Solute carrier family 43 member 3 (SLC43A3), Gallus gallus

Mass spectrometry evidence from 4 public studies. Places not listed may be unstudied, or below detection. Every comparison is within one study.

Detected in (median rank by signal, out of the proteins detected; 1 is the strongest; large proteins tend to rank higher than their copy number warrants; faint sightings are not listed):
* brain — #3000 of 6300 (1 study)
* DT40 cells — #2500 of 4100 (1 study)
* liver — #2900 of 5300 (1 study)

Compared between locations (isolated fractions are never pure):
* migrasomes (collagen) vs cell body — Gallus gallus embryo cells — 1.8-fold higher (n=3)